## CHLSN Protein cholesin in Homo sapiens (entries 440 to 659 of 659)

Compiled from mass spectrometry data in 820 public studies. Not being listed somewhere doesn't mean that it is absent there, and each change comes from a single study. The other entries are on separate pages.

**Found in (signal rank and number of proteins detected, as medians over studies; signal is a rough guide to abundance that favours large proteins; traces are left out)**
• colorectal tumor [no. 3900 of 8000 (2 studies, 2500 to 5200)]
• DKFZ-BT40 cells [no. 3200 of 5600 (1 study)]
• induced hepatocytes [no. 3300 of 5900 (1 study)]
• kidney [no. 2900 of 4500 (1 study)]
• Ishikawa cells [no. 3200 of 5400 (2 studies, 2500 to 3900)]
• SET-2 cells [no. 3400 of 5900 (1 study)]
• PNT1A cells [no. 3200 of 5300 (1 study)]
• HEK293 Flp-In cells [no. 4100 of 8400 (1 study)]
• iPSC-derived retinal pigment epithelium [no. 3800 of 7600 (1 study)]
• TIG-3 cells [no. 3600 of 6700 (1 study)]
• HPAC cells [no. 3500 of 6100 (1 study)]
• skin [no. 3300 of 5400 (1 study)]
• Mono-Mac-6 cells [no. 3400 of 6000 (1 study)]
• liver [no. 3200 of 5200 (6 studies, 2800 to 5400)]
• OCI-AML3 cells [no. 3200 of 5100 (2 studies, 2400 to 3900)]
• SKOV3-IP1 cells [no. 3600 of 6300 (1 study)]
• mammary epithelial and breast cancer cell lines [no. 2900 of 4300 (1 study)]
• nasal epithelium ALI culture [no. 2900 of 4300 (1 study)]
• ML-2 cells [no. 3400 of 5800 (1 study)]
• stem cell-derived cerebral organoids [no. 3400 of 5600 (1 study)]
• EOL-1 cells [no. 3500 of 5900 (1 study)]
• mesenchymal stem cells [no. 3800 of 7200 (2 studies, 3400 to 4200)]
• midbrain organoids [no. 3600 of 6300 (1 study)]
• skin organoid epidermis [no. 3900 of 7100 (1 study)]
• SNU-423 cells [no. 3700 of 6600 (1 study)]
• ovarian carcinoma [no. 3100 of 4400 (1 study)]
• A549-hACE2 cells (Homo sapiens with Severe acute respiratory syndrome coronavirus 2) [no. 3800 of 6700 (1 study)]
• HEL92.1.7 cells [no. 3500 of 5800 (1 study)]
• CaOV3 cells [no. 3300 of 5000 (1 study)]
• foreskin fibroblasts [no. 3900 of 7200 (1 study)]
• proximal tubular epithelial cells [no. 3700 of 6400 (1 study)]
• SW1990 cells [no. 3900 of 7000 (1 study)]
• bile duct [no. 3200 of 4600 (1 study)]
• lung [no. 4600 of 9800 (2 studies, 2600 to 6700)]
• IMR-90 cells [no. 4100 of 7500 (1 study)]
• KM12L4a cells [no. 3500 of 5600 (1 study)]
• bronchial epithelial cells [no. 3500 of 5500 (1 study)]
• PEO1 cells [no. 3700 of 6300 (1 study)]
• HFFF-TERT fibroblasts (Homo sapiens with human cytomegalovirus) [no. 3600 of 5800 (1 study)]
• pericytes [no. 3800 of 6500 (1 study)]
• A549-hACE2 cells [no. 3900 of 6700 (1 study)]
• HFFF2 cells (Homo sapiens with Human betaherpesvirus 5) [no. 3900 of 6800 (1 study)]
• primary hepatocytes [no. 3500 of 5400 (2 studies, 3400 to 3600)]
• hESC-derived organoids [no. 4100 of 7200 (1 study)]
• ovarian tumor [no. 4100 of 7300 (3 studies, 3600 to 4400)]
• MM6 cells [no. 3700 of 5900 (1 study)]
• Hs 578T cells [no. 3600 of 5500 (1 study)]
• kidney tubules [no. 3400 of 5000 (1 study)]
• bronchial epithelial cells (Homo sapiens with Severe acute respiratory syndrome-related coronavirus) [no. 3600 of 5400 (1 study)]
• A-498 cells [no. 4200 of 7400 (1 study)]
• exocrine pancreas parenchyma [no. 3800 of 5900 (1 study)]
• GP2d cells [no. 3900 of 6200 (1 study)]
• pancreatic tumor [no. 4300 of 7600 (1 study)]
• jejunal mucosa [no. 4000 of 6400 (1 study)]
• pancreatic islets [no. 4200 of 6900 (1 study)]
• NCI-H1568 cells [no. 4200 of 7200 (1 study)]
• germinal vesicle oocytes [no. 3900 of 6000 (1 study)]
• bronchial epithelial cells (Homo sapiens with Severe acute respiratory syndrome coronavirus 2) [no. 3700 of 5400 (1 study)]
• low-grade serous ovarian carcinoma cell lines [no. 3700 of 5500 (1 study)]
• MRC-5 cells (Homo sapiens with Simian adenovirus Y25 with Severe acute respiratory syndrome coronavirus 2) [no. 3900 of 5900 (1 study)]
• LNCaP AI cells [no. 4200 of 6700 (1 study)]
• enteroids [no. 4100 of 6300 (1 study)]
• JJN-3 cells [no. 4700 of 8400 (1 study)]
• retinal pigment epithelium [no. 4300 of 7100 (1 study)]
• Flp-In 293 cells [no. 4500 of 7700 (1 study)]
• kidney tubular epithelial cells [no. 5000 of 9200 (1 study)]
• OPM-2 cells [no. 4700 of 8100 (1 study)]
• MRC-5 cells [no. 4100 of 5900 (1 study)]
• SEM cells [no. 4800 of 8100 (1 study)]
• kidney cortex [no. 4200 of 6200 (1 study)]
• U1 cells (Homo sapiens with Human immunodeficiency virus 1) [no. 4300 of 6400 (1 study)]
• COR-L24 cells [no. 5000 of 8500 (1 study)]
• iPSC-derived microglia [no. 4500 of 6700 (2 studies, 4400 to 4600)]
• OCI-Ly1 cells [no. 5000 of 7900 (1 study)]
• metastatic pancreatic ductal adenocarcinoma tumor [no. 4700 of 7000 (1 study)]
• NCI-H929 cells [no. 5200 of 8500 (1 study)]
• cultured breast cell line [no. 4800 of 6900 (1 study)]
• LM2 cells [no. 5100 of 7400 (1 study)]
• head and neck squamous cell carcinoma tumor [no. 5600 of 9200 (1 study)]
• RC-K8 cells [no. 5400 of 7800 (1 study)]

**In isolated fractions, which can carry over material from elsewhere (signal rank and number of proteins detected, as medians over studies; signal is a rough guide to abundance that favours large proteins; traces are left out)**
• Huh7 cells, polysomes (Homo sapiens with Dengue virus) [no. 110 of 880 (1 study)]
• Huh7 cells, polysomes [no. 130 of 990 (1 study)]
• Huh7 cells, polysomes (Homo sapiens with Zika virus) [no. 130 of 960 (1 study)]
• Huh7 cells, polysomes (Homo sapiens with Poliovirus) [no. 130 of 990 (1 study)]
• fibroblasts, ribosomes [no. 99 of 400 (1 study)]
• HAP1 cells, nucleus [no. 330 of 2400 (1 study)]
• IMR-90 cells, insoluble fraction [no. 680 of 7300 (1 study)]
• AC16 cells, extracellular vesicles [no. 440 of 2000 (1 study)]
• HEK293 cells, chromatin [no. 680 of 4500 (1 study)]
• iPSC-derived cardiac fibroblast matrix, decellularized extracellular matrix [no. 780 of 5700 (1 study)]
• NLF cells, plasma membrane [no. 690 of 4300 (1 study)]
• HEK293 cells, Sarkosyl-soluble fraction [no. 630 of 3300 (1 study)]
• MDA-MB-231 cells, nucleus [no. 760 of 4600 (1 study)]
• U2OS cells, microtubule-enriched residue [no. 700 of 2800 (1 study)]
• HEK293T cells, extracellular vesicles [no. 600 of 2100 (2 studies, 580 to 620)]
• NGP cells, plasma membrane [no. 1100 of 5500 (1 study)]
• SK-N-AS cells, plasma membrane [no. 1000 of 4400 (1 study)]
• SH-SY5Y cells, plasma membrane [no. 1100 of 4600 (1 study)]
• H1299 cells, nuclear inclusions [no. 950 of 3300 (1 study)]
• A549 cells, early endosomes (Homo sapiens with Influenza A virus) [no. 1400 of 7400 (1 study)]
• SK-N-BE(2)-C cells, plasma membrane [no. 1200 of 4900 (1 study)]
• neuroblastoma xenograft, plasma membrane [no. 1200 of 4500 (1 study)]
• fibroblasts, nucleus [no. 1500 of 6600 (1 study)]
• fibroblasts, nucleus (Homo sapiens with Murine respirovirus) [no. 1500 of 6600 (1 study)]
• SW480 cells, culture medium [no. 1300 of 5100 (1 study)]
• MDA-MB-231 cells, cytosol [no. 1200 of 4200 (1 study)]
• A549 cells, late endosomes (Homo sapiens with Influenza A virus) [no. 2100 of 7200 (1 study)]

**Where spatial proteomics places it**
• high-density nucleosol, including ribosome (UniProt gives secreted) [HCC827 cells, MCF7 cells, NCI-H322 cells, U251 cells]
• ribosome (UniProt gives secreted) [iNeurons, CFBE41o- cells]

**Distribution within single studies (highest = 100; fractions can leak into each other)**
• HCC1954 cells 100, MCF7 cells 83, BT-549 cells 82, HCC1937 cells 78, down to SK-BR-3 cells 51
• MCF7 cells 100, HCC1419 cells 74, CAL-51 cells 73, T47D cells 70, down to SUM149PT cells 47
• NB4 cells 100, HL-60 cells 87, PLB-985 cells 81, KG-1 cells 80, down to MM1 cells 24
• G-361 cells 100, SK-MEL-3 cells 79, SK-MEL-1 cells 77, RPMI-7951 cells 74, down to A375 cells 48
• SU.86.86 cells 100, KYSE-270 cells 95, TT cells 67, COR-L24 cells 16
• MKN cells 100, NUGC cells 67, HFE cells 50
• CAL-33 cells 100, SK-N-AS cells 49, Jurkat cells 46, HEK293T cells 34
• U2OS cells 100, RPE1 cells 81, HEK293T cells 75, HCT116 cells 30
• HuH-6 cells 100, PH5CH hepatocytes 72, HepG2 cells 63, Hep3B cells 42, down to PLC/PRF/5 cells 26
• MCF7 cells 100, Jurkat cells 69, A431 cells 65, NCI-H1975 cells 48, down to K562 cells 16
• AsPC-1 cells 100, PANC-1 cells 90, MIA PaCa-2 cells 58, HPAC cells 41, down to Panc 10.05 cells 22
• GAMG cells 100, LNCaP cells 99, Jurkat cells 76, MCF7 cells 74, down to HEK293 cells 19
• PH5CM-LTb1 cells 100, Huh-6 cells 99, PH5CH-LTm cells 93, PH5CH cells 70, down to PLC/PRF/5 cells 26
• IGROV1 cells 100, JHOC-5 cells 90, ES-2 cells 73, SK-OV-3 cells 58, down to OVSAHO cells 19
• fractions of HEK293T cells: microsomes 100, whole 12, REEP5-positive ER membrane vesicles 10

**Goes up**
• triple-negative breast tumor vs matched adjacent non-tumor tissue — surgically resected breast tissue from patients with triple-negative breast cancer — 2.6x (n=9)
• BT-549 triple-negative breast cancer cells vs non-tumorigenic MCF-10A cells — human BT-549 breast cancer cells vs human MCF-10A breast epithelial cells — 2.1x (n=9)
• colorectal cancer tumor vs adjacent normal tissue — colon tissue from colorectal cancer patients — 2.2x (n=45)
• 5 µM FRB44 vs untreated — patient-derived GNS166 glioma stem cells cultured as adherent neural stem cell cultures — 1.6x (n=4)
• 5 µM FRB56 vs untreated — patient-derived GNS166 glioma stem cells cultured as adherent neural stem cell cultures — 1.7x (n=4)
• heat shock vs control — crude chromatin fraction of human HEK293 cells — 2.1x (n=3)
• heat shock followed by recovery vs control — crude chromatin fraction of human HEK293 cells — 1.8x (n=3)
• MRPS27 knockout vs wild type — human HEK293 cells — 1.7x (n=4)
• hypoxia (1% O2, 1 week) vs normoxia (21% O2) — human HEK293 wild-type cells — 1.9x (n=3)
• FAM134A/B/C, TEX264 and CCPG1 quintuple knockout vs wild type — day-12 induced neurons derived from human H9 embryonic stem cells — 1.3x (n=3)
• iPSC 201B7 vs parental dermal fibroblasts — human induced pluripotent stem cells 201B7 vs human dermal fibroblasts HDF1388 in culture — 5.5x (n=3)
• lesional psoriasis skin vs healthy control skin — laser-microdissected inner epidermis (excluding stratum corneum) of human skin biopsies — 1.6x (n=8)
• hepatocellular carcinoma tumor vs adjacent non-tumor tissue — liver tissue from patients with hepatocellular carcinoma — 3.1x (n=124)
• lymphocyte-rich hepatocellular carcinoma vs adjacent normal tissue — formalin-fixed paraffin-embedded liver tissue from patients with hepatocellular carcinoma — 2x (n=13)
• CAF-induced MDSC vs immature dendritic cells — monocyte-derived myeloid cells from healthy human blood donors — quantified only in CAF-induced MDSC (n=3)
• 48 h after enzymatic dissociation vs undissociated monolayer — human induced pluripotent stem cell-derived retinal pigment epithelium monolayers — 1.4x (n=3)
• retinoic acid (7 days) vs vehicle — human SH-SY5Y neuroblastoma cells — 1.6x (n=3)
• SW620 (lymph node metastasis-derived) vs SW480 (primary tumour-derived) — single-cell-derived spheroids of human SW620 colorectal cancer cells vs single-cell-derived spheroids of human SW480 colorectal cancer cells — 2.1x (n=11)

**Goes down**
• influenza A virus infection (18 h) vs mock — human A549 cells — 5.6x (n=3)
• osteogenic induction for 14 days vs growth medium (day 0), mock control cells — human ASC/TERT1 adipose-derived mesenchymal stem cells carrying an empty vector — 2.2x (n=3)
• osteogenic induction for 14 days vs growth medium (day 0), control shRNA cells — human ASC/TERT1 adipose-derived mesenchymal stem cells carrying a control shRNA vector — 2.1x (n=3)
• differentiated cells vs stem cells — differentiated epithelial cells of human colon organoids grown in vitro vs stem cells of human colon organoids grown in vitro — 1.5x (n=3)
• neurons vs neural progenitor cells — cortical neurons differentiated from human induced pluripotent stem cells vs neural progenitor cells differentiated from human induced pluripotent stem cells — 1.6x (n=6)
• cortical organoids (IDMA medium) vs undifferentiated iPSCs — 10-week cortical organoids differentiated from human induced pluripotent stem cells vs human induced pluripotent stem cells (UCLiOO017-A-1 line) — 2x (n=3)
• cortical organoids (BrainPhys medium) vs undifferentiated iPSCs — 10-week cortical organoids differentiated from human induced pluripotent stem cells vs human induced pluripotent stem cells (UCLiOO017-A-1 line) — 3.9x (n=3)
• 60 days of differentiation vs undifferentiated stem cells — human neocortex-derived neuroepithelial stem cell cultures — 5.4x (n=3)
• 120 days of differentiation vs undifferentiated stem cells — human neocortex-derived neuroepithelial stem cell cultures — 2.9x (n=2)
• rosiglitazone vs solvent control — adipocytes differentiated in culture from stromal vascular fraction cells of human subcutaneous adipose tissue — 1.9x (n=7)
• HSV-1 infection 36 h vs 0 h — human gingival fibroblasts cultured in vitro — 1.8x (n=3)
• HSV-1 infection 48 h vs 0 h — human gingival fibroblasts cultured in vitro — 1.5x (n=3)
• USP18 knockout vs wild type, both treated with IFN — human HAP1 cells — 4.4x (n=3)
• gefitinib-resistant HCC827/GR vs parental HCC827 — human HCC827 lung adenocarcinoma cells — 2.6x (n=3)
• TGFB1 (10 ng/mL, 48 h) vs untreated — human HCCLM3 hepatocellular carcinoma cells — 1.9x (n=3)
• NDUFS2 knockout vs wild type — human HEK293T cells — 1.7x (n=3)
• ionizing radiation-induced senescence vs proliferating cells — human hTERT RPE-1 retinal pigment epithelial cells — 2.6x (n=4)
• replicative senescent vs proliferative, both ATP-supplemented — NP-40-soluble fraction of human IMR90 lung fibroblasts — 1.9x (n=4)
• replicative senescent vs proliferative — total lysate of human IMR90 lung fibroblasts — 1.5x (n=4)
• induced hepatocytes vs iPSCs, both control — induced hepatocytes differentiated from human iPSCs in culture vs human induced pluripotent stem cells — 1.6x (n=5)
• Ngn2-induced neurons (18 days) vs hiPSCs — human hiPSC-derived Ngn2-induced neurons vs human hiPSCs — 2.3x (n=2)
• day 1 vs day 0 of neuronal differentiation — H9 human embryonic stem cells differentiating into induced neurons by NGN2 induction — 11x (n=2)
• day 2 vs day 0 of neuronal differentiation — H9 human embryonic stem cells differentiating into induced neurons by NGN2 induction — 23x (n=2)
• day 4 vs day 0 of neuronal differentiation — H9 human embryonic stem cells differentiating into induced neurons by NGN2 induction — 25x (n=2)
• day 6 vs day 0 of neuronal differentiation — H9 human embryonic stem cells differentiating into induced neurons by NGN2 induction — 22x (n=2); this study has 2 more such comparisons
• day 7 of neuronal induction vs undifferentiated iPSCs — human iPSC-derived cells carrying doxycycline-inducible NGN2, cultured feeder-free — 2x (n=3)
• day 14 of neuronal induction vs undifferentiated iPSCs — human iPSC-derived cells carrying doxycycline-inducible NGN2, cultured feeder-free — 1.5x (n=3)
• pro-fibrotic conditions (no bFGF, higher seeding density) vs control (bFGF) — decellularized extracellular matrix deposited by iPSC-derived cardiac fibroblasts — 2.4x (n=3)
• day 10 of neuronal differentiation vs undifferentiated iPSCs — human KOLF2.1J iPSCs differentiated into neurons in culture — 1.6x (n=5)
• day 14 of neuronal differentiation vs undifferentiated iPSCs — human KOLF2.1J iPSCs differentiated into neurons in culture — 2x (n=5)
• day 21 of neuronal differentiation vs undifferentiated iPSCs — human KOLF2.1J iPSCs differentiated into neurons in culture — 2.7x (n=5)
• day 28 of neuronal differentiation vs undifferentiated iPSCs — human KOLF2.1J iPSCs differentiated into neurons in culture — 2.5x (n=5)
• day 3 vs day 0 of doxycycline-induced NGN3 differentiation — human NGN3-inducible iPSC-derived neurons (NGN3m line) differentiated in culture — 2.5x (n=3)
• day 5 vs day 0 of doxycycline-induced NGN3 differentiation — human NGN3-inducible iPSC-derived neurons (NGN3m line) differentiated in culture — 3x (n=3)
• apical-out suspension culture vs Matrigel culture, both in differentiation medium for 6 days — human jejunal enteroids derived from adult stem cells — 2.6x (n=4)
• chronic BRAF-inhibitor resistant vs parental, both DMSO-treated — human K029A melanoma cells — 1.5x (n=3)
• day 15 of differentiation vs day 0, wild type — human LUHMES cells differentiated towards neurons in culture — 2.7x (n=3)
• tamoxifen-resistant (TAMR) cells with 4-hydroxytamoxifen vs parental cells in normal medium — human MCF7 breast cancer cells — 1.7x (n=3)
• palbociclib (7 days) vs DMSO, in serum-containing medium — human MDA-MB-231 breast cancer cells — 2.5x (n=2)
• palbociclib (7 days) vs DMSO, serum-free medium for the last 24 h — human MDA-MB-231 breast cancer cells — 2.2x (n=3)
• 500 nM brequinar (7 days) vs DMSO — human PaTu-8902 pancreatic cancer cells — 1.7x (n=3)
• 5 uM brequinar (7 days) vs DMSO — human PaTu-8902 pancreatic cancer cells — 3.9x (n=3)
• PC3 prostate cancer cells vs benign RWPE-1 cells, both in MEM — human PC3 prostate cancer cells vs human RWPE-1 benign prostate epithelial cells — 1.6x (n=3)
• day 8 vs day 0 of neuronal induction, 2D culture — human ReNcell neural stem cells differentiated into neurons — 1.7x (n=2)
• day 18 vs day 0 of neuronal induction, 2D culture — human ReNcell neural stem cells differentiated into neurons — 1.8x (n=2)
• palbociclib 6 days vs 2 days — human RPE1 cells arrested in G1 with palbociclib — 1.6x (n=3)
• palbociclib alone (enlarged) vs palbociclib plus Torin1 for 6 days — human RPE1 cells arrested in G1 with palbociclib — 1.5x (n=3)
• 6 h recovery vs no recovery after 1.75 mM formaldehyde, wild type — DNA-cross-linked proteins purified (PxP) from human RPE1 cells — 3.1x (n=3)
• heterozygous USP7 knockout vs wild type, differentiated — human SH-SY5Y neuroblastoma cells — 1.5x (n=3)
• differentiation for 10 days vs undifferentiated, wild type — human SH-SY5Y neuroblastoma cells — 1.6x (n=3)
• hypoxia vs normoxia, both at pH 7.4 — human SW1222 colorectal cancer cells — 1.8x (n=3)
• 2% DMSO vs N2B27 medium without DMSO — human naive pluripotent stem cells differentiated in 2D culture toward trophectoderm — 1.7x
• aging vs control — human WI-38 fibroblast cells — 2.3x

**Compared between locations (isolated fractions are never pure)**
• late vs early endosomes, infected without amphotericin B — Homo sapiens A549 cells — 1.7x lower (n=3)
• blood outgrowth endothelial cells vs umbilical vein endothelial cells, both untreated — Homo sapiens — 2x lower (n=3)
• cancer-associated fibroblasts vs cancer cell lines — Homo sapiens — 2.8x lower (n=3)
• nucleus vs cytoplasm in mock-infected cells — Homo sapiens cultured cells — 6.7x higher (n=4)
• foreskin fibroblasts vs H9 embryonic stem cells — Homo sapiens — 1.4x lower (n=3)
• foreskin fibroblasts vs HS980 embryonic stem cells — Homo sapiens — 1.4x lower (n=3)
• nuclear vs cytoplasmic fraction, mock-infected — Homo sapiens foreskin fibroblasts — 2.3x higher (n=3)
• HCT116 vs HCT15 cells, both with BSA vehicle — Homo sapiens — 3x lower (n=6)
• nuclear fraction vs cytoplasmic fraction — Homo sapiens HEK293F cells — 2.2x higher (n=4)
• microsomes vs cell lysate — human HEK293T cells expressing cleavable epitope-tagged REEP5 — 7.4x higher (n=3)
• HLE cells vs PH5CH hepatocytes — Homo sapiens — 1.6x lower (n=3)
• KURAMOCHI vs NIHOVCAR3 cells — Homo sapiens — 2.4x lower (n=6)
• CD44-negative GLAST-negative oligodendrocyte-like cells vs CD44-positive GLAST-positive astrocyte-like cells — sorted cells of the IDH1-mutant astrocytoma-derived line LGG275 after growth factor withdrawal — 1.8x higher (n=3)
• PC3 vs 22RV1 cells, both vehicle controls in full medium — Homo sapiens — 2x lower (n=2)
• SCC-25 cells vs HSC-6 cells — Homo sapiens — 1.8x lower (n=3)

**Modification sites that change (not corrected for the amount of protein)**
• K14 acetylation (Q9BRJ6): MS-275 (3 µM, 6 h) vs untreated — human HAP1 cells — 1.3x higher (n=3)
• K14 acetylation (Q9BRJ6): MS-275 (3 µM, 24 h) vs untreated — human HAP1 cells — 3.1x higher (n=3)
• S175 phosphorylation (Q9BRJ6): osimertinib-resistant AZR3 vs sensitive parental, both treated with 50 nM osimertinib for 1 h — human H1975 lung adenocarcinoma cells — 2.5x lower (n=3)
• S175 phosphorylation (Q9BRJ6): osimertinib-resistant AZR4 vs sensitive parental, both treated with 50 nM osimertinib for 1 h — human H1975 lung adenocarcinoma cells — 2.3x lower (n=3)
• S175 phosphorylation (Q9BRJ6): doxycycline-induced KRAS G12D vs vehicle — human iPSC-derived alveolar epithelial type 2 cells carrying doxycycline-inducible KRAS G12D — 2x lower (n=4)
• S175 phosphorylation (Q9BRJ6): cisplatin for 24 h vs untreated, V5-CT45 cells — human OVCAR5 ovarian cancer cells — 1.6x lower (n=4)
• S175 phosphorylation (Q9BRJ6): okadaic acid vs untreated — human retinal pigment epithelial cells — 1.4x lower (n=3)
• S23 phosphorylation (Q9BRJ6): USP7 inhibitor (4 h) vs untreated — human retinal pigment epithelial cells — 1.3x higher (n=2)
• S42 phosphorylation (Q9BRJ6): vvDD-IL2 vaccinia virus infection vs mock — human PANC-1 pancreatic carcinoma cells — 1.9x higher (n=4)
• S59 phosphorylation (Q9BRJ6): vvDD-IL2 vaccinia virus infection vs mock — human PANC-1 pancreatic carcinoma cells — 1.4x higher (n=4)